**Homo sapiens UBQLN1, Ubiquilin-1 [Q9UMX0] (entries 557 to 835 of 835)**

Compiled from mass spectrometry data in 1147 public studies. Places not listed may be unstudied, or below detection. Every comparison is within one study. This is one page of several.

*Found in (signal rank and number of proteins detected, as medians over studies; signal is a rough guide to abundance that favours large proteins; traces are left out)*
- bone marrow leukemic blasts [rank 1400 of 2200 (1 study)]
- vertebra bone marrow [rank 2200 of 5400 (1 study)]
- circulating osteoprogenitor cells [rank 1600 of 2900 (1 study)]
- HepaRG cells [rank 1500 of 2400 (1 study)]
- HSMM-C3 cells [rank 1900 of 4100 (1 study)]
- interventricular septum [rank 2200 of 5400 (1 study)]
- visceral adipose tissue [rank 1500 of 2500 (1 study)]
- SEM cells [rank 2700 of 8100 (1 study)]
- HFF-1 cells [rank 2000 of 4700 (4 studies, 1300 to 2700)]
- skin mast cells [rank 1600 of 2900 (1 study)]
- EOL-1 cells [rank 2300 of 5900 (1 study)]
- MDA-MB-231-LM2 cells [rank 2200 of 5600 (1 study)]
- B cells [rank 1600 of 2900 (3 studies, 1300 to 4400)]
- brown adipocytes [rank 1700 of 3100 (1 study)]
- temporal cortex [rank 2100 of 4800 (2 studies, 1800 to 2400)]
- colon [rank 2000 of 4300 (6 studies, 1400 to 3100)]
- spleen [rank 1700 of 3200 (1 study)]
- RPMI-8226 cells [rank 2100 of 4900 (3 studies, 690 to 2400)]
- double-positive cells [rank 2300 of 5800 (1 study)]
- 293T cells [rank 2300 of 5400 (2 studies, 720 to 3800)]
- perirhinal cortex [rank 2200 of 4900 (1 study)]
- iPSC-derived astrocytes (Homo sapiens with JC polyomavirus) [rank 2700 of 7600 (1 study)]
- OMM2.3 cells [rank 1800 of 3300 (1 study)]
- Ewing sarcoma xenograft tumors (Homo sapiens with Mus musculus) [rank 2300 of 5600 (1 study)]
- heart [rank 2100 of 4300 (2 studies, 1300 to 2800)]
- anus [rank 1600 of 2600 (1 study)]
- Caco-2 cells (Homo sapiens with Severe acute respiratory syndrome coronavirus 2) [rank 2200 of 4900 (3 studies, 1600 to 4500)]
- JHOC-5 cells [rank 2600 of 6900 (2 studies, 1900 to 3300)]
- iPSC-derived neuronal cells [rank 2800 of 7600 (1 study)]
- esophagus [rank 2100 of 4600 (4 studies, 1100 to 2500)]
- WI-38 cells [rank 1600 of 2500 (1 study)]
- neurons [rank 2400 of 5800 (1 study)]
- cultured breast cell line [rank 2700 of 6900 (1 study)]
- iPSC-derived endothelial cells [rank 2600 of 6700 (1 study)]
- ECRF24 cells [rank 1800 of 3300 (1 study)]
- fibroblasts [rank 2400 of 5700 (6 studies, 1400 to 4600)]
- cerebellum [rank 2000 of 3800 (3 studies, 1000 to 2000)]
- muscle-tendon tissue [rank 1800 of 3000 (1 study)]
- QH cells [rank 1900 of 3500 (1 study)]
- iPSC-derived astrocytes [rank 2500 of 6100 (2 studies, 1500 to 3600)]
- SW480 and SW620 cells [rank 2000 of 3700 (1 study)]
- right atrium [rank 2400 of 5200 (2 studies, 1700 to 3100)]
- cardiac microtissue [rank 1900 of 3300 (1 study)]
- brain [rank 2200 of 4500 (2 studies, 2200 to 2300)]
- mesenchymal stem cells [rank 2700 of 6300 (3 studies, 1100 to 3700)]
- Caco-2 cells [rank 2600 of 6000 (4 studies, 1500 to 4600)]
- retinal pigment epithelium [rank 2800 of 7100 (1 study)]
- ChiPS4 cells [rank 2100 of 3900 (1 study)]
- K029A cells [rank 2800 of 6600 (1 study)]
- RMG-1 cells [rank 1700 of 2500 (1 study)]
- aortic smooth muscle cells [rank 2500 of 5300 (1 study)]
- ES-2 cells [rank 2400 of 4800 (1 study)]
- metastatic pancreatic ductal adenocarcinoma tumor [rank 2900 of 7000 (1 study)]
- entorhinal cortex [rank 2400 of 4800 (1 study)]
- honeycomb cyst airway [rank 2000 of 3500 (1 study)]
- stratum corneum [rank 2100 of 3500 (1 study)]
- C-28/I2 cells [rank 2100 of 3800 (1 study)]
- KM12 cells [rank 2600 of 5500 (2 studies, 2300 to 2900)]
- Hs 578T cells [rank 2600 of 5600 (2 studies, 1700 to 3500)]
- Calu-3 cells [rank 3000 of 7400 (2 studies, 1700 to 4300)]
- C3A cells [rank 2100 of 3400 (1 study)]
- HEK293A cells [rank 2300 of 4400 (1 study)]
- TIG-3 cells [rank 2900 of 6700 (1 study)]
- BT-20 cells [rank 2800 of 6000 (2 studies, 670 to 4900)]
- heart left ventricle [rank 2600 of 5500 (3 studies, 980 to 2700)]
- CA1 region of hippocampus [rank 2600 of 5300 (1 study)]
- NCI-H2030 cells [rank 2700 of 5600 (2 studies, 1800 to 3600)]
- skull bone marrow [rank 2400 of 4300 (1 study)]
- 451Lu cells [rank 2300 of 4000 (1 study)]
- prostate cancer organoids [rank 3000 of 7100 (1 study)]
- testis [rank 2700 of 5700 (1 study)]
- dermal lymphatic endothelial cells [rank 2500 of 4600 (1 study)]
- BxPC-3 cells [rank 2100 of 3300 (3 studies, 640 to 2100)]
- HFFF-TERT fibroblasts (Homo sapiens with Human betaherpesvirus 5) [rank 3200 of 7800 (1 study)]
- medulla oblongata [rank 2000 of 2900 (1 study)]
- IGROV1 cells [rank 2700 of 5200 (1 study)]
- NIH:OVCAR-3 cells [rank 2600 of 4900 (1 study)]
- HFFF-TERT fibroblasts (Homo sapiens with human cytomegalovirus) [rank 2900 of 5800 (1 study)]
- EA.hy926 cells [rank 3300 of 7900 (2 studies, 1700 to 5000)]
- UM-UC-3 cells [rank 2700 of 5200 (1 study)]
- HaCaT cells (Homo sapiens with Human alphaherpesvirus 1) [rank 3100 of 6600 (1 study)]
- neuroepithelial stem cells [rank 2200 of 3200 (1 study)]
- HFF-1 cells (Homo sapiens with Monkeypox virus) [rank 2100 of 3000 (1 study)]
- fibroblasts (Homo sapiens with human cytomegalovirus) [rank 3100 of 6600 (1 study)]
- SNU-C5 cells (Homo sapiens with Escherichia coli) [rank 3700 of 9100 (1 study)]
- PeTa cells [rank 2400 of 3700 (1 study)]
- skull [rank 2800 of 5100 (1 study)]
- PEO1 cells [rank 3100 of 6300 (1 study)]
- SNU-C5 cells [rank 3500 of 8000 (1 study)]
- pancreatic tumor [rank 2800 of 5100 (4 studies, 1400 to 4700)]
- exocrine pancreas parenchyma [rank 3000 of 5900 (1 study)]
- SK-MEL-2 cells [rank 3200 of 6600 (1 study)]
- patient-derived tumoroids [rank 3200 of 6600 (1 study)]
- cultured adipocytes [rank 3100 of 6000 (1 study)]
- LPS141 cells [rank 3300 of 6600 (1 study)]
- valve interstitial cells [rank 3600 of 7600 (1 study)]
- Huh7 cells (Homo sapiens with MERS coronavirus) [rank 3500 of 6900 (1 study)]
- diffuse intrinsic pontine glioma cells [rank 2700 of 4100 (1 study)]
- HFFF2 cells (Homo sapiens with Human betaherpesvirus 5) [rank 3500 of 6800 (1 study)]
- astrocytes (Homo sapiens with Severe acute respiratory syndrome coronavirus 2) [rank 3200 of 5600 (1 study)]
- glioblastoma cells [rank 3500 of 6800 (4 studies, 930 to 5800)]
- HEK293 Flp-In cells [rank 3900 of 8400 (1 study)]
- cervical squamous cell carcinoma cells [rank 3400 of 6300 (1 study)]
- OVSAHO cells [rank 3000 of 5000 (1 study)]
- 1BR3-hTERT cells [rank 3700 of 7400 (1 study)]
- iPSC-derived dopaminergic neurons [rank 4000 of 8800 (1 study)]
- CD34+ hematopoietic stem/progenitor cells [rank 3600 of 7000 (1 study)]
- Hep3B2.1-7 cells [rank 3500 of 6600 (1 study)]
- 293T cells (Homo sapiens with Severe acute respiratory syndrome coronavirus 2) [rank 3800 of 7600 (1 study)]
- GSC456 glioblastoma stem cells [rank 3600 of 7000 (1 study)]
- CD4+CCR6+ T cells [rank 3100 of 5000 (1 study)]
- pericytes (Homo sapiens with Human immunodeficiency virus 1 with Severe acute respiratory syndrome coronavirus 2) [rank 3500 of 6500 (1 study)]
- sperm [rank 3100 of 5000 (3 studies, 1500 to 3600)]
- pericytes (Homo sapiens with Severe acute respiratory syndrome coronavirus 2) [rank 3500 of 6500 (1 study)]
- iPSC-derived neural cells [rank 4000 of 8300 (1 study)]
- astrocytes (Homo sapiens with Human immunodeficiency virus 1 with Severe acute respiratory syndrome coronavirus 2) [rank 3300 of 5600 (1 study)]
- ovarian clear cell carcinoma cells [rank 3400 of 6100 (1 study)]
- N/TERT-1 keratinocytes [rank 3700 of 6900 (1 study)]
- MCF7 and T47D cells [rank 3800 of 7400 (1 study)]
- nasal epithelium ALI culture [rank 2900 of 4300 (1 study)]
- KURAMOCHI cells [rank 3200 of 5100 (1 study)]
- THP-1 macrophages (Homo sapiens with Vaccinia virus) [rank 3800 of 7200 (1 study)]
- Huh7 cells (Homo sapiens with SARS coronavirus) [rank 3600 of 6500 (1 study)]
- pericytes [rank 3700 of 6500 (1 study)]
- pancreatic neuroendocrine neoplasm [rank 3800 of 7000 (1 study)]
- iPSC-derived microglia [rank 3700 of 6500 (1 study)]
- embryoid bodies [rank 4000 of 7200 (1 study)]
- BT-549 cells [rank 3900 of 7000 (3 studies, 1300 to 4700)]
- thoracic aorta [rank 3800 of 6800 (1 study)]
- CaOV3 cells [rank 3500 of 5000 (1 study)]
- SNU-423 cells [rank 4100 of 6600 (1 study)]
- fibroblasts (Homo sapiens with Murine respirovirus) [rank 4500 of 7300 (1 study)]
- placenta barrier model [rank 4700 of 7000 (1 study)]
- HFFF2 cells [rank 4700 of 6700 (1 study)]
- urothelial cells (Homo sapiens with BK polyomavirus) [rank 5000 of 7500 (1 study)]
- urothelial cells [rank 5100 of 7500 (1 study)]

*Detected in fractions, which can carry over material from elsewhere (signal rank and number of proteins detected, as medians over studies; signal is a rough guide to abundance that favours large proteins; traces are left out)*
- hippocampus, extracellular vesicles [rank 83 of 870 (1 study)]
- HEK293T cells, gel filtration complex fractions [rank 160 of 1500 (1 study)]
- caudate nucleus, extracellular vesicles [rank 140 of 840 (1 study)]
- prefrontal cortex, extracellular vesicles [rank 180 of 820 (1 study)]
- HCT116 cells, cytoplasm [rank 360 of 2700 (1 study)]
- HEK293T cells, REEP5-positive ER membrane vesicles [rank 460 of 3700 (1 study)]
- MDA-MB-231 cells, cytosol [rank 540 of 4200 (1 study)]
- PANC-1 cells, culture medium [rank 450 of 2800 (1 study)]
- LS1034 cells, culture medium [rank 650 of 5700 (1 study)]
- HEK293F cells, cytosol [rank 480 of 2900 (1 study)]
- NGP cells, plasma membrane [rank 700 of 5500 (1 study)]
- MDA-MB-231 cells, membranes [rank 630 of 4300 (1 study)]
- neuroblastoma xenograft, plasma membrane [rank 720 of 4400 (1 study)]
- PC-3 cells, membranes [rank 810 of 4600 (1 study)]
- A549 cells, early endosomes (Homo sapiens with Influenza A virus) [rank 1000 of 7400 (1 study)]
- MIA PaCa-2 cells, culture medium [rank 620 of 2600 (2 studies, 490 to 750)]
- BLaER1 cells, chromatin [rank 890 of 4800 (1 study)]
- rhabdomyosarcoma cells, membranes [rank 880 of 4500 (1 study)]
- HEK293 cells, soluble fraction [rank 870 of 4200 (1 study)]
- SHEP21N cells, membranes [rank 770 of 3200 (1 study)]
- HEK293T cells, microsomes [rank 1100 of 6400 (1 study)]
- A549 cells, late endosomes (Homo sapiens with Influenza A virus) [rank 1300 of 7200 (1 study)]
- HEK293 cells, cytosol [rank 900 of 3500 (1 study)]
- IMR-90 cells, soluble fraction [rank 1300 of 7100 (1 study)]
- SK-N-BE(2)-C cells, plasma membrane [rank 1100 of 4900 (1 study)]
- NBL-S cells, plasma membrane [rank 1100 of 4800 (1 study)]
- HCT116 cells, nucleus [rank 940 of 3500 (1 study)]
- SH-SY5Y cells, plasma membrane [rank 1100 of 4600 (1 study)]
- naive pluripotent stem cells, chromatin [rank 1200 of 5600 (1 study)]
- IMR-5 cells, plasma membrane [rank 1100 of 4500 (1 study)]
- BEAS-2B cells, cytoplasm [rank 1000 of 3800 (1 study)]
- NLF cells, plasma membrane [rank 1200 of 4300 (1 study)]
- NB-EBC1 cells, plasma membrane [rank 1300 of 5000 (1 study)]
- cerebral cortex, microvessels [rank 1400 of 6100 (1 study)]
- SW480 cells, culture medium [rank 1400 of 5100 (1 study)]
- glioblastoma cells, mitochondria-associated membranes [rank 1900 of 7500 (1 study)]
- engineered vascular tissue, soluble extract [rank 2000 of 8100 (1 study)]

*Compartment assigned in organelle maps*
- cytosol [U2OS cells, HEK293 cells, A549 cells]
- cytosol, including cytoskeleton [HCC827 cells]

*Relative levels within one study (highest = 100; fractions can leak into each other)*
- haematopoietic and lymphoid cancer cell lines 100, autonomic ganglia cancer cell lines 63, stomach cancer cell lines 63, large intestine cancer cell lines 63, down to biliary tract cancer cell lines 36
- RKO cells 100, induced pluripotent stem cells 43, HT-29 cells 41
- Mono-Mac-6 cells 100, OCI-AML5 cells 81, ML-2 cells 79, RS4;11 cells 78, down to EOL-1 cells 30
- G-361 cells 100, SH-4 cells 87, A375 cells 78, SK-MEL-1 cells 64, down to SK-MEL-3 cells 42
- KARPAS-45 cells 100, RPMI-8402 cells 99, Jurkat cells 87, CCRF-CEM cells 74, down to TMD5 cells 30
- KYSE-270 cells 100, COR-L24 cells 90, SU.86.86 cells 72, TT cells 44
- fractions of trophectoderm stem cells: whole 100, extracellular vesicles 28, nanovesicles 10
- pelvis 100, vertebra 71, skull 39
- SNU-387 cells 100, PH5CH hepatocytes 63, Hep3B cells 47, HLE cells 46, down to PLC/PRF/5 cells 15
- MIA PaCa-2 cells 100, PANC-1 cells 91, Panc 10.05 cells 78, HPAC cells 61, down to AsPC-1 cells 34
- SNU-387 cells 100, PH5CH cells 64, PH5CH-LTm cells 62, PH5CM-LTb1 cells 61, down to PLC/PRF/5 cells 15
- PANC-1 cells 100, PANC-1 and stellate cell co-culture 77
- PANC-1 and stellate cell co-culture 100, PANC-1 cells 92
- fractions of HEK293T cells: REEP5-positive ER membrane vesicles 100, microsomes 40, whole 37
- fractions of MDA-MB-231 cells: small extracellular vesicles 100, large extracellular vesicles 58, blebbisomes 56, motile vesicles 37

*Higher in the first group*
- chromatin fraction of human BLaER1 cells; 24 h after induction vs uninduced, both DMSO vehicle: 1.7× (n=3)
- engineered cardiac microtissues from human embryonic stem cell-derived cardiomyocytes and fibroblasts; hESC-macrophage engraftment vs no macrophages, day 3: 1.7× (n=7)
- colorectal cancer patient-derived organoid cells expanded in culture; interferon gamma (600 ng/ml, 48 h) vs DMSO vehicle control: 1.4× (n=3)
- H9 human embryonic stem cells differentiating into induced neurons by NGN2 induction; day 1 vs day 0 of neuronal differentiation: 1.4× (n=2)
- H9 human embryonic stem cells differentiating into induced neurons by NGN2 induction; day 2 vs day 0 of neuronal differentiation: 1.4× (n=2)
- H9 human embryonic stem cells differentiating into induced neurons by NGN2 induction; day 4 vs day 0 of neuronal differentiation: 1.3× (n=2)
- H9 human embryonic stem cells differentiating into induced neurons by NGN2 induction; day 6 vs day 0 of neuronal differentiation: 1.5× (n=2); this study has 3 more such comparisons
- human iPSC-derived NGN2-induced glial-free excitatory neurons (igNeurons) differentiated from iPSCs; 9 days of differentiation vs undifferentiated iPSCs: 2.3× (n=3)
- human iPSC-derived NGN2-induced glial-free excitatory neurons (igNeurons) differentiated from iPSCs; day 40 neurons vs undifferentiated iPSCs: 1.7× (n=3)
- human induced pluripotent stem cells 201B7 vs human dermal fibroblasts HDF1388 in culture; iPSC 201B7 vs parental dermal fibroblasts: 1.5× (n=3)
- human KOLF2.1J iPSCs differentiated into neurons in culture; day 10 of neuronal differentiation vs undifferentiated iPSCs: 1.6× (n=5)
- human Ff-I01 iPSCs differentiated into hepatocyte-like cells in 2D culture; day 4 of differentiation vs day 0 iPSCs: 1.3× (n=2)
- lysosomes isolated by Lyso-IP from human K562 CRISPRi cells (total lysosomal extract); ATP6V1E1 knockdown vs non-targeting control: 1.9× (n=3)
- WHO grade I meningioma tumour tissue from patients; formalin-fixed paraffin-embedded vs fresh frozen preservation: 1.6× (n=8)
- human MO3.13 oligodendroglial cell line; PMA vs untreated: 1.6× (n=3)
- human MRC-5 lung fibroblast cells; baicalein vs control, both stimulated with TGF-β1: 1.6× (n=3)
- neural progenitor cells differentiated from human induced pluripotent stem cells vs human induced pluripotent stem cells; neural progenitor cells vs pluripotent stem cells: 1.7× (n=6)
- in vitro differentiated human SGBS adipocytes; 10 µM TBBPS vs DMSO (8 days): 2× (n=4)
- human SUM159 breast cancer cells; MZ1-resistant vs parental: 1.6× (n=4)
- culture supernatant of human THP-1 cells; TNF plus cycloheximide (24 h) vs before treatment: 2.7× (n=4)
- tissue-engineered human veins; reconditioning with whole blood vs decellularized: 1.9× (n=15)

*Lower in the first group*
- primary B cells isolated from human peripheral blood and cultured; EBV infection (7 days) vs uninfected: 1.7× (n=3)
- primary B cells isolated from human peripheral blood and cultured; EBV infection (28 days) vs uninfected: 1.8× (n=3)
- human bone marrow-derived mesenchymal stromal cells expanded in culture; adipogenic differentiation (14 days) vs undifferentiated: 4.5× (n=5)
- 10-week cortical organoids differentiated from human induced pluripotent stem cells vs human induced pluripotent stem cells (UCLiOO017-A-1 line); cortical organoids (BrainPhys medium) vs undifferentiated iPSCs: 2× (n=3)
- human neocortex-derived neuroepithelial stem cell cultures; 60 days of differentiation vs undifferentiated stem cells: 2× (n=3)
- human neocortex-derived neuroepithelial stem cell cultures; 90 days of differentiation vs undifferentiated stem cells: 3.2× (n=3)
- human neocortex-derived neuroepithelial stem cell cultures; 120 days of differentiation vs undifferentiated stem cells: 1.9× (n=2)
- adipocytes differentiated in culture from stromal vascular fraction cells of human subcutaneous adipose tissue; rosiglitazone vs solvent control: 2× (n=7)
- esophageal biopsies from humans; Barrett's esophagus vs normal esophagus: 3.1× (n=5)
- human HEK293 wild-type cells; hypoxia (1% O2, 1 week) vs normoxia (21% O2): 1.5× (n=3)
- human HEK293T cells; POMGNT1 knockout vs wild type: 2.6× (n=5)
- human HEK293T cells; NDUFB10 knockout vs wild type: 1.5× (n=3)
- human HepG2 cells; simvastatin (25 µM, 48 h) vs vehicle control: quantified only in control (n=3, technical repeats)
- human iPSC-derived (KOLF2.1J) neurons differentiated for 21 days; H1N1 (MOI 5, 5 days) vs mock infection: 2.1× (n=3)
- human Ff-I01 iPSCs differentiated into hepatocyte-like cells in 2D culture; day 11 of differentiation vs day 0 iPSCs: 1.4× (n=3)
- human Ff-I01 iPSCs differentiated into hepatocyte-like cells in 2D culture; day 13 of differentiation vs day 0 iPSCs: 1.5× (n=3)
- human Ff-I01 iPSCs differentiated into hepatocyte-like cells in 2D culture; day 17 of differentiation vs day 0 iPSCs: 2× (n=2)
- human Ff-I01 iPSCs differentiated into hepatocyte-like cells in 2D culture; day 21 of differentiation vs day 0 iPSCs: 2× (n=3)
- immortalized human KM155C25 skeletal muscle satellite cells; differentiation day 4 (96 h) vs proliferating myoblasts (day -1): 1.3× (n=3)
- left ventricular myocardial tissue of human adults; aortic valve stenosis vs mitral valve regurgitation: 1.7× (n=17)
- human LNCaP prostate cancer cells vs human RWPE-1 benign prostate epithelial cells; LNCaP prostate cancer cells vs benign RWPE-1 cells, both in MEM: 1.6× (n=3)
- human MCF-7 breast cancer cells FACS-sorted from 3D spheroids; co-culture with neural progenitor cells vs spheroids alone: 1.5× (n=4)
- human MHH-ES-1 Ewing sarcoma cells with doxycycline-inducible EWSR1-FLI1 shRNA; doxycycline-induced EWSR1-FLI1 knockdown vs untreated: 2.8× (n=3)
- human PC3 prostate cancer cells vs human RWPE-1 benign prostate epithelial cells; PC3 prostate cancer cells vs benign RWPE-1 cells, both in MEM: 1.8× (n=3)
- human RD-ES Ewing sarcoma cells with doxycycline-inducible EWSR1-FLI1 shRNA; doxycycline-induced EWSR1-FLI1 knockdown vs untreated: 1.9× (n=3)
- human ReNcell neural stem cells differentiated into neurons; day 18 vs day 0 of neuronal induction, 2D culture: 1.8× (n=2)
- human SW620 colorectal cancer cells; oxaliplatin vs untreated, both with OGT knockdown: 4.8× (n=3)

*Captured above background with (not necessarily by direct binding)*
- streptavidin pull-downs of biotinylated proteins from human cells expressing APEX constructs; APEX-KCNK3 pull-down vs YFP or empty-vector control: quantified only in APEX-KCNK3 (n=3)
- GFP pull-downs from human cultured epithelial cells; TXNDC15-GFP pull-down vs control IP: 24× (n=2)
- immunoprecipitates from DSP-crosslinked human HCT116 cells; anti-Protrudin immunoprecipitation vs no-antibody control: 2.7× (n=3)
- streptavidin pull-downs from human HCT116 cells; RPN11-tag pull-down vs untagged wild-type control, both crosslinked: 48× (n=2)
- streptavidin pull-downs from human HCT116 cells; RPN1-biotin pull-down vs untagged wild-type control, not cross-linked: quantified only in RPN1 tag (n=2)
- streptavidin pull-downs from in situ SDA-photo-crosslinked human HCT116 cells; biotin-tagged PSMB4 pull-down vs untagged wild-type control, both crosslinked: quantified only in PSMB4 tagged (n=3)
- affinity enrichments from human HEK293 cell extracts; ubiquitin bait vs empty beads: 5.8× (n=3)
- affinity enrichments from human HEK293 cell extracts; pS65-ubiquitin bait vs empty beads: 2.6× (n=3)
- streptavidin pull-downs of biotinylated proteins from human HEK293 cells; APEX2-CFTR WT pull-down vs non-transfected cells: quantified only in APEX2-CFTR WT (n=3)
- APEX2 proximity-labelling streptavidin pull-downs from human HEK293 Flp-In T-REx cells; APEX2-ULK1 vs APEX2 alone, both with FIP200 siRNA: 2.4× (n=3)
- acyl-biotin exchange streptavidin pull-downs from human HEK293 cells; hydroxylamine-treated (S-palmitoylated protein enrichment) vs no hydroxylamine control: quantified only in hydroxylamine (n=4)
- Strep-Tactin pull-downs from human HEK293T cell lysate; ubiquitin pull-down vs empty beads: 5.3× (n=3)
- streptavidin pull-downs of biotinylated proteins from human HEK293T cells transiently expressing APEX2 fusion proteins; GPER1-APEX2 proximity labelling vs APEX2-NES control: 2.8× (n=3)
- streptavidin pull-downs of biotinylated proteins from human HEK293T cells transiently expressing APEX2 fusion proteins; GPER1-APEX2 with estradiol vs APEX2-NES control: 2.6× (n=3)
- anti-FLAG pull-downs from mitochondria of human HEK293T cells; TOMM22-FLAG pull-down vs empty vector pull-down: 2.6× (n=4)
- anti-FLAG pull-downs from mitochondria of human HEK293T cells; TOMM22-FLAG pull-down vs empty vector pull-down, both after tBu-PhoX crosslinking: quantified only in TOMM22-FLAG crosslinked (n=5)
- BioID proximity-labelled proteins from human T-REx HEK293 cells; NS4A BioID vs negative control: 16× (n=4)

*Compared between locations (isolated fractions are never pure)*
- Homo sapiens; primary adipocytes vs stromal vascular fraction: 1.6× higher (n=7)
- Homo sapiens CD4+ T cells; nucleus vs cytosol, resting cells: 2.4× lower (n=3)
- Homo sapiens CD4+ T cells; membrane/organelle fraction vs cytosol, resting cells: 2.1× lower (n=3)
- cortical brain tissue of healthy adult humans; isolated cerebral vessels vs bulk cortical tissue: 2.3× lower (n=4)
- Homo sapiens cultured cells; nucleus vs cytoplasm in mock-infected cells: 4.7× lower (n=4)
- Homo sapiens; cultured fibroblasts vs cultured keratinocytes: 2.6× higher (n=5)
- Homo sapiens; HepG2 cells vs PH5CH hepatocytes: 2.9× lower (n=3)
- Homo sapiens; HUVECs vs iPSCs: 1.7× lower (n=3)
- Homo sapiens iPSC-derived cortical neurons; neurites vs somata, wild-type ZNF804A: 1.7× higher (n=5)
- Homo sapiens; KURAMOCHI vs NIHOVCAR3 cells: 1.5× lower (n=6)
- Homo sapiens; liver sinusoidal endothelial cells vs hepatocytes: 1.7× higher (n=3)
- extracellular vesicles from human MDA-MB-231 breast cancer cells; MoVes vs small EVs: 2.4× lower (n=3)
- Homo sapiens; PC3 vs 22RV1 cells, both vehicle controls in full medium: 3.7× lower (n=2)
- Homo sapiens; RKO cells vs iPSCs: 2.3× higher (n=3)
- Homo sapiens; skull vs pelvis: 2.5× lower (n=15)
- Homo sapiens; skull vs vertebra: 1.8× lower (n=15)
- Homo sapiens trophectoderm stem cells; extruded nanovesicles vs whole cell lysate: 11× lower (n=5)
- Homo sapiens trophectoderm stem cells; extracellular vesicles vs whole cell lysate: 3.3× lower (n=6)
- laser-microdissected formalin-fixed post-mortem human brain tissue; white matter vs cortex in control brain: 1.6× higher (n=3)

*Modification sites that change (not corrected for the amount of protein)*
- K62 acetylation (Q9UMX0): human HAP1 cells; HDAC3 knockout with catalytically inactive HDAC3 vs wild type: 2.2× lower (n=3)
- K70 ubiquitylation (GlyGly on lysine) (Q9UMX0): left atrial appendage tissue of patients undergoing cardiac valve surgery; atrial fibrillation vs sinus rhythm: 1.8× higher (n=3)
- S16 phosphorylation (Q9UMX0): human 59M ovarian cancer cells; CT45 siRNA vs control siRNA, carboplatin: 1.7× higher (n=4)
- S181 phosphorylation (Q9UMX0): human ML-1 cells; 10% serum (10 min) vs untreated: 4.7× lower (n=4)
- S260 phosphorylation (Q9UMX0): human RPE-1 retinal pigment epithelial cells; DYRK1A(WT)-SFB overexpression vs parental: 1.6× lower (n=4)